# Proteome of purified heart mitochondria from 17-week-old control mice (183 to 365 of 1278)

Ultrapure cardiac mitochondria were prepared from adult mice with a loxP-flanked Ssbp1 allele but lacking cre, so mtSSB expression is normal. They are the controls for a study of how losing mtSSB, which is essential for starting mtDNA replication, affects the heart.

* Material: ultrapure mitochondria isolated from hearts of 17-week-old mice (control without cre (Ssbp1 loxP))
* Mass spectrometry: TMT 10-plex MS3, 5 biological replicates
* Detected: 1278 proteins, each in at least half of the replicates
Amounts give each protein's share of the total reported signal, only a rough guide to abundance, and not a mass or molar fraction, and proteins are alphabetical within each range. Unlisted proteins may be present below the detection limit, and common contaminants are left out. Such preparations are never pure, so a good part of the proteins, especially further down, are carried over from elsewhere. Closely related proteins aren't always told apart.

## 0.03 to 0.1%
* Acadsb Short/branched chain specific acyl-CoA dehydrogenase, mitochondrial
* Acsf3 Malonate--CoA ligase ACSF3, mitochondrial
* Acsl1 Long-chain-fatty-acid--CoA ligase 1
* Adhfe1 Hydroxyacid-oxoacid transhydrogenase, mitochondrial
* Ak2 Adenylate kinase 2, mitochondrial
* Ak4 Adenylate kinase 4, mitochondrial
* Aldh5a1 Succinate-semialdehyde dehydrogenase, mitochondrial
* Aldoa Fructose-bisphosphate aldolase A
* Apoo MICOS complex subunit Mic26
* Atp2a2 Sarcoplasmic/endoplasmic reticulum calcium ATPase 2
* Bcat2 Branched-chain-amino-acid aminotransferase, mitochondrial
* Bckdha 2-oxoisovalerate dehydrogenase subunit alpha, mitochondrial
* Ccdc90b Coiled-coil domain-containing protein 90B, mitochondrial
* Chchd10 Coiled-coil-helix-coiled-coil-helix domain containing 10
* Cisd3 CDGSH iron-sulfur domain-containing protein 3, mitochondrial
* Cox7a1 Cytochrome c oxidase subunit 7A1, mitochondrial
* Des Desmin
* Dnaja3 DnaJ homolog subfamily A member 3, mitochondrial
* Echdc3 Enoyl-CoA hydratase domain-containing protein 3, mitochondrial
* Eno3 Beta-enolase
* Fabp4 Fatty acid-binding protein, adipocyte
* Fundc2 FUN14 domain-containing protein 2
* Gfm1 Elongation factor G, mitochondrial
* Grpel1 GrpE protein homolog 1, mitochondrial
* H2bc12/H2bc4/H2bc9/… Histone H2B type 1-K
* Hba Hemoglobin subunit alpha
* Hibadh 3-hydroxyisobutyrate dehydrogenase, mitochondrial
* Hint2 Adenosine 5'-monophosphoramidase HINT2
* Hk1 Hexokinase-1
* Hk2 Hexokinase-2
* Hmgcl Hydroxymethylglutaryl-CoA lyase, mitochondrial
* Hsd17b10 3-hydroxyacyl-CoA dehydrogenase type-2
* Hspa5 Endoplasmic reticulum chaperone BiP
* Kif5b Kinesin-1 heavy chain
* Lap3 Cytosol aminopeptidase
* Mccc2 Methylcrotonoyl-CoA carboxylase beta chain, mitochondrial
* Mcee Methylmalonyl-CoA epimerase, mitochondrial
* Mmab Corrinoid adenosyltransferase MMAB
* Mrpl1 Large ribosomal subunit protein uL1m
* Mrpl11 Large ribosomal subunit protein uL11m
* Mrpl24 Large ribosomal subunit protein uL24m
* Mrpl58 Large ribosomal subunit protein mL62
* Mrps22 Small ribosomal subunit protein mS22
* Mrps23 Small ribosomal subunit protein mS23
* Mrps31 Small ribosomal subunit protein mS31
* Mrps9 Small ribosomal subunit protein uS9m
* Myl2 Myosin regulatory light chain 2, ventricular/cardiac muscle isoform
* Naca Nascent polypeptide-associated complex subunit alpha, muscle-specific form
* Ndufc2 NADH dehydrogenase [ubiquinone] 1 subunit C2
* Ndufs2 NADH dehydrogenase [ubiquinone] iron-sulfur protein 2, mitochondrial
* Nfs1 Cysteine desulfurase
* Nme2 Nucleoside diphosphate kinase B
* Ogdhl 2-oxoglutarate dehydrogenase-like, mitochondrial
* Pdia3 Protein disulfide-isomerase A3
* Perm1 PGC-1 and ERR-induced regulator in muscle protein 1
* Phb1 Prohibitin 1
* Plpbp Pyridoxal phosphate homeostasis protein
* Rtn4ip1 NAD(P)H oxidoreductase RTN4IP1, mitochondrial
* Sdr39u1 Epimerase family protein SDR39U1
* Slc25a3 Solute carrier family 25 member 3
* Slirp SRA stem-loop-interacting RNA-binding protein, mitochondrial
* Sod1 Superoxide dismutase [Cu-Zn]
* Taco1 Translational activator of cytochrome c oxidase 1
* Tpi1 Triosephosphate isomerase
* Vdac2 Non-selective voltage-gated ion channel VDAC2

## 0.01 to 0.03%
* Acaa1a/Acaa1b 3-ketoacyl-CoA thiolase A, peroxisomal
* Acyp2 Acylphosphatase-2
* Ahnak AHNAK nucleoprotein
* Alas1 5-aminolevulinate synthase, non-specific, mitochondrial
* Aldh1b1 Aldehyde dehydrogenase X, mitochondrial
* Atad1 Outer mitochondrial transmembrane helix translocase
* Atp5if1 ATPase inhibitor, mitochondrial
* Atp5mk ATP synthase F(0) complex subunit k, mitochondrial
* Bdh1 D-beta-hydroxybutyrate dehydrogenase, mitochondrial
* Bphl Serine hydrolase BPHL
* C1qbp Complement component 1 Q subcomponent-binding protein, mitochondrial
* Cavin1 Caveolae-associated protein 1
* Cbr1 Carbonyl reductase [NADPH] 1
* Cbr4 3-oxoacyl-[acyl-carrier-protein] reductase
* Chchd2 Coiled-coil-helix-coiled-coil-helix domain-containing protein 2
* Chchd6 MICOS complex subunit Mic25
* Ckap4 Cytoskeleton-associated protein 4
* Ckm Creatine kinase M-type
* Clpb Mitochondrial disaggregase
* Clpx ATP-dependent clpX-like chaperone, mitochondrial
* Cmc2 COX assembly mitochondrial protein 2 homolog
* Coq10a Coenzyme Q-binding protein COQ10 homolog B, mitochondrial
* Coq3 Ubiquinone biosynthesis O-methyltransferase, mitochondrial
* Cox20 Cytochrome c oxidase assembly protein COX20, mitochondrial
* Cox7c Cytochrome c oxidase subunit 7C, mitochondrial
* Dglucy D-glutamate cyclase, mitochondrial
* Dhodh Dihydroorotate dehydrogenase (quinone), mitochondrial
* Dnajc11 DnaJ homolog subfamily C member 11
* Dnajc19 Mitochondrial import inner membrane translocase subunit TIM14
* Dnajc28 DnaJ homolog subfamily C member 28
* Dut Deoxyuridine 5'-triphosphate nucleotidohydrolase
* Ecsit Evolutionarily conserved signaling intermediate in Toll pathway, mitochondrial
* Eef1a2 Elongation factor 1-alpha 2
* Fahd1 Oxaloacetate tautomerase FAHD1, mitochondrial
* Fam136a Protein FAM136A
* Fam210a Protein FAM210A
* Fech Ferrochelatase, mitochondrial
* Gapdh Glyceraldehyde-3-phosphate dehydrogenase
* Gfm2 Ribosome-releasing factor 2, mitochondrial
* Gk Glycerol kinase
* Glod4 Glyoxalase domain-containing protein 4
* Glrx2 Glutaredoxin-2, mitochondrial
* Glrx5 Glutaredoxin-related protein 5, mitochondrial
* Gpd2 Glycerol-3-phosphate dehydrogenase, mitochondrial
* Gstk1 Glutathione S-transferase kappa 1
* H1-3/H1-2 Histone H1.3
* Hbb-bs Beta-globin
* Hist1h2ap/Hist1h2ao/Hist1h2an/… Histone H2A type 1-P
* Hsd17b8 (3R)-3-hydroxyacyl-CoA dehydrogenase
* Iars2 Isoleucine--tRNA ligase, mitochondrial
* Isca1 Iron-sulfur cluster assembly 1 homolog, mitochondrial
* Iscu Iron-sulfur cluster assembly enzyme ISCU
* Lars2 Probable leucine--tRNA ligase, mitochondrial
* Ldb3 LIM domain-binding protein 3
* Lias Lipoyl synthase, mitochondrial
* Macrod1 ADP-ribose glycohydrolase MACROD1
* Mb Myoglobin
* Mcur1 Mitochondrial calcium uniporter regulator 1
* Mecr Enoyl-[acyl-carrier-protein] reductase, mitochondrial
* Mff Mitochondrial fission factor
* Micos13 MICOS complex subunit MIC13
* Mix23 Protein MIX23
* Mmaa Methylmalonic aciduria type A homolog, mitochondrial
* Mpc2 Mitochondrial pyruvate carrier 2
* Mrpl2 Large ribosomal subunit protein uL2m
* Mrpl28 Large ribosomal subunit protein bL28m
* Mrpl41 Large ribosomal subunit protein mL41
* Mrpl43 Large ribosomal subunit protein mL43
* Mrpl47 Large ribosomal subunit protein uL29m
* Mrpl50 Large ribosomal subunit protein mL50
* Mrpl51 Large ribosomal subunit protein mL51
* Mrpl9 Large ribosomal subunit protein bL9m
* Mrps15 Small ribosomal subunit protein uS15m
* Mrps17 Small ribosomal subunit protein uS17m
* Mrps26 Small ribosomal subunit protein mS26
* Mrps27 Small ribosomal subunit protein mS27
* Mrps30 Large ribosomal subunit protein mL65
* Mrps5 Small ribosomal subunit protein uS5m
* Mrps7 Small ribosomal subunit protein uS7m
* Mtfp1 Mitochondrial fission process protein 1
* Mtif2 Translation initiation factor IF-2, mitochondrial
* Myh9 Myosin-9
* Ndufb11 NADH dehydrogenase [ubiquinone] 1 beta subcomplex subunit 11, mitochondrial
* Ndufb3 NADH dehydrogenase [ubiquinone] 1 beta subcomplex subunit 3
* Ndufb5 NADH dehydrogenase [ubiquinone] 1 beta subcomplex subunit 5, mitochondrial
* Nppa Natriuretic peptides A
* Nubpl Iron-sulfur cluster transfer protein NUBPL
* Oat Ornithine aminotransferase, mitochondrial
* Ociad1 OCIA domain-containing protein 1
* Pam16 Mitochondrial import inner membrane translocase subunit TIM16
* Pdk2 [Pyruvate dehydrogenase (acetyl-transferring)] kinase isozyme 2, mitochondrial
* Pdp1 [Pyruvate dehydrogenase [acetyl-transferring]]-phosphatase 1, mitochondrial
* Pmpca Mitochondrial-processing peptidase subunit alpha
* Pmpcb Mitochondrial-processing peptidase subunit beta
* Ppa2 Inorganic pyrophosphatase 2, mitochondrial
* Prdx1 Peroxiredoxin-1
* Prdx3 Thioredoxin-dependent peroxide reductase, mitochondrial
* Ptges2 Prostaglandin E synthase 2
* Rmdn1 Regulator of microtubule dynamics protein 1
* Rpl6 Large ribosomal subunit protein eL6
* Rrbp1 Ribosome-binding protein 1
* Samm50 Sorting and assembly machinery component 50 homolog
* Sars2 Serine--tRNA ligase, mitochondrial
* Sco1 Protein SCO1 homolog, mitochondrial
* Scp2 Sterol carrier protein 2
* Serpinh1 Serpin H1
* Shmt2 Serine hydroxymethyltransferase, mitochondrial
* Slc30a9 Proton-coupled zinc antiporter SLC30A9, mitochondrial
* Slmap Sarcolemmal membrane-associated protein
* Spg7 Mitochondrial inner membrane m-AAA protease component paraplegin
* Stoml2 Stomatin-like protein 2, mitochondrial
* Timm10 Mitochondrial import inner membrane translocase subunit Tim10
* Trak1 Trafficking kinesin-binding protein 1
* Trap1 Heat shock protein 75 kDa, mitochondrial
* Tsfm Elongation factor Ts, mitochondrial
* Txnrd2 Thioredoxin reductase 2, mitochondrial
* Vim Vimentin
* Yme1l1 ATP-dependent zinc metalloprotease YME1L1